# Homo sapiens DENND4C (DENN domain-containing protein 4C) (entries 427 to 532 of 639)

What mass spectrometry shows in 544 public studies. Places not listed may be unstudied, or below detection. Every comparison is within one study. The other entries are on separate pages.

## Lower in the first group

MVA infection (4 h) vs mock-infected (4 h) — PMA-differentiated human THP-1 macrophages — 5.8-fold (n=2)
MVA infection (12 h) vs mock-infected (12 h) — PMA-differentiated human THP-1 macrophages — 9.2-fold (n=2)
MVA infection with cytosine arabinoside (12 h) vs mock-infected (12 h) — PMA-differentiated human THP-1 macrophages — 8.1-fold (n=2)

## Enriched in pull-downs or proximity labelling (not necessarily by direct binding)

CAR-BirA BioID vs control construct — streptavidin pull-downs from human 16HBE bronchial epithelial cells — quantified only in CAR-BirA (n=4)
ARNTL pull-down vs IgG, enzalutamide-resistant 42D cells — RIME pull-downs from human 42D enzalutamide-resistant prostate cancer cells — quantified only in ARNTL 42D (n=4)
CD9-TurboID vs cytosolic TurboID, 30 min biotin — streptavidin pull-downs of biotinylated proteins from CD9-knockout human A549 lung epithelial cells — 10-fold (n=3)
CD9-TurboID vs cytosolic TurboID, 60 min biotin — streptavidin pull-downs of biotinylated proteins from CD9-knockout human A549 lung epithelial cells — 12-fold (n=3)
CD9-TurboID vs cytosolic TurboID, 240 min biotin — streptavidin pull-downs of biotinylated proteins from CD9-knockout human A549 lung epithelial cells — 25-fold (n=3)
RAF1-TurboID vs GFP-TurboID, both in full medium — streptavidin pull-downs of biotinylated proteins from human cells with doxycycline-inducible TurboID fusions — 2.7-fold (n=3)
RAF1-TurboID vs GFP-TurboID, both amino acid starved for 30 min — streptavidin pull-downs of biotinylated proteins from human cells with doxycycline-inducible TurboID fusions — 2.4-fold (n=3)
RAF1 K375M-TurboID vs GFP-TurboID, both in full medium — streptavidin pull-downs of biotinylated proteins from human cells with doxycycline-inducible TurboID fusions — 2.8-fold (n=3)
RAF1 K375M-TurboID vs GFP-TurboID, both amino acid starved for 30 min — streptavidin pull-downs of biotinylated proteins from human cells with doxycycline-inducible TurboID fusions — 2.7-fold (n=3); this study has 3 more such comparisons
BirA*-FLAG-HDLBP induced (doxycycline) vs uninduced, both with biotin — streptavidin pull-downs of biotinylated proteins from human HEK293 Flp-In T-REx cells carrying BirA*-FLAG-HDLBP — quantified only in HDLBP BioID (n=2)
LYN-miniTurbo pull-down vs GFP-miniTurbo, both DMSO — streptavidin pull-downs of miniTurbo proximity labelling in human Flp-In T-REx 293 cells — 3.5-fold (n=3)
BirA*-LSD1 pull-down vs BirA*-NLS — streptavidin pull-downs from human HEK293T cells transiently expressing BirA* fusion proteins — 3-fold (n=3)
HDAC1-BirA* pull-down vs BirA*-NLS — streptavidin pull-downs from human HEK293T cells transiently expressing BirA* fusion proteins — 4.1-fold (n=3)
TRMT112-BirA* pull-down vs BirA* alone — BioID streptavidin pull-downs from human HEK293T cells — 4.6-fold (n=5)
TRMT112-BirA* pull-down vs eGFP-BirA* — BioID streptavidin pull-downs from human HEK293T cells — 4.7-fold (n=5)
BioID1-LRRK2 pull-down vs BioID1 tag alone — BioID1 streptavidin pull-downs from human HEK293T cells — 5.5-fold (n=8)
anti-DCAF1 pull-down vs IgG pull-down, VPR08 (150)-treated cells — immunoprecipitates from human JJN3 myeloma cells — 2-fold (n=3)
anti-DCAF1 pull-down vs IgG pull-down, VPR08 (300)-treated cells — immunoprecipitates from human JJN3 myeloma cells — 3.2-fold (n=3)
Kv1.3-TurboID fusion pull-down vs non-TurboID control pull-down — streptavidin pull-downs of biotinylated proteins from human Jurkat T cells — quantified only in Kv1.3-TurboID (n=3)
ARNTL pull-down vs IgG, cells in FBS — RIME pull-downs from human LNCaP prostate cancer cells — quantified only in ARNTL FBS (n=4)
BirA-KINDLIN3 vs wild type, both with biotin — streptavidin pull-downs from human NB4 promyelocytic leukemia cells differentiated with ATRA for 7 days — 61-fold (n=3)
BirA-KINDLIN3 vs wild type, both without added biotin — streptavidin pull-downs from human NB4 promyelocytic leukemia cells differentiated with ATRA for 7 days — 6.6-fold (n=3)

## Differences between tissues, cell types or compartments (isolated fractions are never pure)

late vs early endosomes, infected without amphotericin B — Homo sapiens A549 cells — 2.5-fold lower (n=3)
MAIT cells vs non-MAIT CD8+ T cells — FACS-sorted T cell populations from peripheral blood of healthy adult volunteers — 2.5-fold higher (n=3)
nucleus vs cytosol, resting cells — Homo sapiens CD4+ T cells — 2.6-fold lower (n=3)
fibroblasts vs iPSCs — Homo sapiens — 1.7-fold higher (n=3)
HCT116 vs HCT15 cells, both with BSA vehicle — Homo sapiens — 2.5-fold lower (n=6)
microsomes vs cell lysate — human HEK293T cells expressing cleavable epitope-tagged REEP5 — 1.6-fold lower (n=3)
HT-29 cells vs iPSCs — Homo sapiens — 1.8-fold higher (n=3)
HUVECs vs iPSCs — Homo sapiens — 2.9-fold higher (n=3)
liver sinusoidal endothelial cells vs hepatocytes — Homo sapiens — 4.7-fold higher (n=3)
nucleus vs whole cell input — human neural stem cells — 2-fold lower (n=4)
nucleus vs cytosol — human neural stem cells — 2.3-fold lower (n=4)
RKO cells vs iPSCs — Homo sapiens — 1.6-fold higher (n=3)

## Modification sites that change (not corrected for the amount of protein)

S1003 phosphorylation (Q5VZ89): 10% serum (10 min) vs untreated — human DLD-1 cells — 19-fold lower (n=4)
S1003 phosphorylation (Q5VZ89): cisplatin for 24 h vs untreated, V5-CT45 cells — human OVCAR5 ovarian cancer cells — 7.1-fold higher (n=4)
S1046 phosphorylation (Q5VZ89): cisplatin for 24 h vs untreated, V5-CT45 cells — human OVCAR5 ovarian cancer cells — 1.9-fold lower (n=4)
S1046 phosphorylation (Q5VZ89): 2 µM rosiglitazone vs solvent control — differentiated human SGBS adipocytes at day 12 — 8.2-fold higher (n=4)
S1046 phosphorylation (Q5VZ89): differentiated adipocytes (solvent) vs preadipocytes — differentiated human SGBS adipocytes at day 12 vs human SGBS preadipocytes — 2.4-fold lower (n=4)
S1046 phosphorylation (Q5VZ89): LB-100 (4 µM, 12 h) vs untreated — human SW-480 colorectal adenocarcinoma cells — 1.7-fold higher (n=4)
S1060 phosphorylation (Q5VZ89): CRP-XL (10 µg/ml, 5 min) vs resting — washed blood platelets from healthy adult volunteers — 1.6-fold higher (n=5)
S1061 phosphorylation (Q5VZ89): 10% serum (10 min) vs untreated — human BT-474 cells — 19-fold lower (n=4)
S1061 phosphorylation (Q5VZ89): 10% serum (10 min) vs untreated — human ML-1 cells — 4.3-fold lower (n=4)
S1099 phosphorylation (Q5VZ89): hypoxia and glucose deprivation vs normoxia and glucose-replete — human 5637 bladder cancer cells — 1.8-fold higher (n=3)
S1099 phosphorylation (Q5VZ89): 10% serum (10 min) vs untreated — human BT-474 cells — 1.5-fold lower (n=4)
S1099 phosphorylation (Q5VZ89): Salmonella infection (30 min) vs uninfected — human HCT116 cells — 1.5-fold higher (n=3)
S1099 phosphorylation (Q5VZ89): cisplatin for 24 h vs untreated, V5-CT45 cells — human OVCAR5 ovarian cancer cells — 1.9-fold lower (n=4)
S1099 phosphorylation (Q5VZ89): 2 µM rosiglitazone vs solvent control — differentiated human SGBS adipocytes at day 12 — 1.7-fold higher (n=4)
S1099 phosphorylation (Q5VZ89): differentiated adipocytes (solvent) vs preadipocytes — differentiated human SGBS adipocytes at day 12 vs human SGBS preadipocytes — 3.2-fold higher (n=4)
S1125 phosphorylation (Q5VZ89): CRP-XL (10 µg/ml, 5 min) vs resting — washed blood platelets from healthy adult volunteers — 1.3-fold lower (n=5)
S1125 phosphorylation (Q5VZ89): 2 µM rosiglitazone vs solvent control — differentiated human SGBS adipocytes at day 12 — 2.1-fold higher (n=4)
S1125 phosphorylation (Q5VZ89): differentiated adipocytes (solvent) vs preadipocytes — differentiated human SGBS adipocytes at day 12 vs human SGBS preadipocytes — 2.6-fold higher (n=4)
S1126 phosphorylation (Q5VZ89): differentiated adipocytes (solvent) vs preadipocytes — differentiated human SGBS adipocytes at day 12 vs human SGBS preadipocytes — 2.5-fold higher (n=4)
S1183 phosphorylation (Q5VZ89): 2 µM rosiglitazone vs solvent control — differentiated human SGBS adipocytes at day 12 — 3.1-fold higher (n=4)
S1183 phosphorylation (Q5VZ89): MRTX1257 (24 h) vs DMSO — human SW837 colorectal cancer cells — 1.6-fold higher (n=4)
S1184 phosphorylation (Q5VZ89): CRP-XL (10 µg/ml, 5 min) vs resting — washed blood platelets from healthy adult volunteers — 2.9-fold higher (n=5)
S1184 phosphorylation (Q5VZ89): prostaglandin E2 vs untreated — human primary CD8+ T cells — 2.1-fold higher (n=5)
S1184 phosphorylation (Q5VZ89): 10% serum (10 min) vs untreated — human DLD-1 cells — 1.5-fold higher (n=4)
S1184 phosphorylation (Q5VZ89): Salmonella infection (30 min) vs uninfected — human HCT116 cells — 2.4-fold higher (n=3)
S1184 phosphorylation (Q5VZ89): advanced heart failure vs non-failing control — left ventricle myocardium of adult humans — 1.7-fold lower (n=8)
S1184 phosphorylation (Q5VZ89): glucagon vs vehicle — human hepatocellular carcinoma cells, phosphopeptide-enriched — 1.9-fold higher (n=4)
S1184 phosphorylation (Q5VZ89): 10% serum (10 min) vs untreated — human HepG2 cells — 1.6-fold higher (n=4)
S1184 phosphorylation (Q5VZ89): lapatinib (24 h) vs DMSO — human OE19 oesophageal adenocarcinoma cells — 1.7-fold higher (n=3)
S1225 phosphorylation (Q5VZ89): 30 min anti-IgM stimulation vs unstimulated, both with DMSO solvent — human BL-2 Burkitt lymphoma cells — 2.9-fold higher (n=2)
S1225 phosphorylation (Q5VZ89): 10% serum (10 min) vs untreated — human BT-474 cells — 2.8-fold higher (n=4)
S1225 phosphorylation (Q5VZ89): 10% serum (10 min) vs untreated — human cardiac myocytes (HCM) in culture — 4.3-fold higher (n=4)
S1225 phosphorylation (Q5VZ89): bFGF (50 ng/ml, 5 min) vs PBS, both with DMSO pretreatment — human D425 medulloblastoma cells — 1.4-fold higher (n=3)
S1225 phosphorylation (Q5VZ89): bFGF (50 ng/ml, 5 min) vs PBS, both with Prostetin pretreatment — human D425 medulloblastoma cells — 1.5-fold higher (n=3)
S1225 phosphorylation (Q5VZ89): 10% serum (10 min) vs untreated — human DLD-1 cells — 4.6-fold higher (n=4)
S1225 phosphorylation (Q5VZ89): 10% serum (10 min) vs untreated — human HaCaT cells — 4.8-fold higher (n=4)
S1225 phosphorylation (Q5VZ89): Salmonella infection (30 min) vs uninfected — human HCT116 cells — 3.1-fold higher (n=3)
S1225 phosphorylation (Q5VZ89): Salmonella infection (2 h) vs uninfected — human HCT116 cells — 2.4-fold higher (n=3)
S1225 phosphorylation (Q5VZ89): 10% serum (10 min) vs untreated — human HepG2 cells — 1.8-fold higher (n=4)
S1225 phosphorylation (Q5VZ89): EGF 5 nM (10 min) vs unstimulated in LTED cells — human MCF7 breast cancer cells — 6.1-fold higher (n=3)
S1225 phosphorylation (Q5VZ89): MRTX1257 (24 h) vs DMSO — human MIA PaCa-2 pancreatic cancer cells — 1.4-fold lower (n=4)
S1225 phosphorylation (Q5VZ89): 10% serum (10 min) vs untreated — human MIA PaCa-2 cells — 2.8-fold higher (n=4)
S1225 phosphorylation (Q5VZ89): 10% serum (10 min) vs untreated — human ML-1 cells — 4.5-fold higher (n=4)
S1225 phosphorylation (Q5VZ89): SCF (8 min) vs untreated — human skin-derived mast cells cultured from skin — 20-fold higher (n=3)
S1225 phosphorylation (Q5VZ89): SCF (30 min) vs untreated — human skin-derived mast cells cultured from skin — 26-fold higher (n=3)
S1225 phosphorylation (Q5VZ89): SCF (8 min) vs untreated — human skin-derived mast cells cultured from foreskin tissue — 20-fold higher (n=3)
S1225 phosphorylation (Q5VZ89): SCF (30 min) vs untreated — human skin-derived mast cells cultured from foreskin tissue — 26-fold higher (n=3)
S1225 phosphorylation (Q5VZ89): 1 day vs 0 min of differentiation — human pluripotent stem cells differentiating into cerebral organoids — 1.3-fold lower (n=4)
S1225 phosphorylation (Q5VZ89): 4 days vs 0 min of differentiation — human pluripotent stem cells differentiating into cerebral organoids — 1.6-fold lower (n=4)
S1225 phosphorylation (Q5VZ89): LB-100 (4 µM, 12 h) vs untreated — human SW-480 colorectal adenocarcinoma cells — 2.9-fold higher (n=4)
S1225 phosphorylation (Q5VZ89): lipid-tethered Siglec-9 glycopolypeptide vs vehicle, both with LPS for 5 min — CMAS knockout THP-1 macrophages stimulated with LPS — 2-fold higher (n=3)
S1244 phosphorylation (Q5VZ89): 10% serum (10 min) vs untreated — human cardiac myocytes (HCM) in culture — 3.3-fold higher (n=4)
S1244 phosphorylation (Q5VZ89): 10% serum (10 min) vs untreated — human ML-1 cells — 3-fold higher (n=4)
S1244 phosphorylation (Q5VZ89): lapatinib (24 h) vs DMSO — human OE19 oesophageal adenocarcinoma cells — 2-fold higher (n=3)
S1244 phosphorylation (Q5VZ89): SCF (8 min) vs untreated — human skin-derived mast cells cultured from skin — 3.4-fold higher (n=3)
S1248 phosphorylation (Q5VZ89): 10% serum (10 min) vs untreated — human DLD-1 cells — 2.4-fold lower (n=4)
S1252 phosphorylation (Q5VZ89): 30 min anti-IgM stimulation vs unstimulated, both with DMSO solvent — human BL-2 Burkitt lymphoma cells — 1.6-fold lower (n=2)
S1252 phosphorylation (Q5VZ89): 10% serum (10 min) vs untreated — human DLD-1 cells — 5.8-fold lower (n=4)
S1252 phosphorylation (Q5VZ89): MRTX1257 (24 h) vs DMSO — human NCI-H358 lung cancer cells — 1.4-fold higher (n=4)
S1252 phosphorylation (Q5VZ89): MRTX1257 (72 h) vs DMSO — human NCI-H358 lung cancer cells — 1.4-fold higher (n=4)
S1252 phosphorylation (Q5VZ89): 10% serum (10 min) vs untreated — human HaCaT cells — 2.3-fold lower (n=4)
S1252 phosphorylation (Q5VZ89): 2 µM rosiglitazone vs solvent control — differentiated human SGBS adipocytes at day 12 — 2.6-fold higher (n=4)
S1277 phosphorylation (Q5VZ89): 2 µM rosiglitazone vs solvent control — differentiated human SGBS adipocytes at day 12 — 2.6-fold higher (n=4)
S1278 phosphorylation (Q5VZ89): hypoxia and glucose deprivation vs normoxia and glucose-replete — human 5637 bladder cancer cells — 1.8-fold lower (n=3)
S1278 phosphorylation (Q5VZ89): 10% serum (10 min) vs untreated — human DLD-1 cells — 1.5-fold higher (n=4)
S1278 phosphorylation (Q5VZ89): cisplatin for 24 h vs untreated, V5-CT45 cells — human OVCAR5 ovarian cancer cells — 2.8-fold higher (n=4)
S1278 phosphorylation (Q5VZ89): 2 µM rosiglitazone vs solvent control — differentiated human SGBS adipocytes at day 12 — 3.6-fold higher (n=4)
S1285 phosphorylation (Q5VZ89): RICTOR shRNA vs scrambled shRNA, both not irradiated — human ACHN kidney cancer cells with RICTOR shRNA vs human ACHN kidney cancer cells with scrambled shRNA — 2.7-fold lower (n=4)
S1285 phosphorylation (Q5VZ89): doxycycline-induced KRAS G12D vs vehicle — human iPSC-derived alveolar epithelial type 2 cells carrying doxycycline-inducible KRAS G12D — 1.3-fold lower (n=4)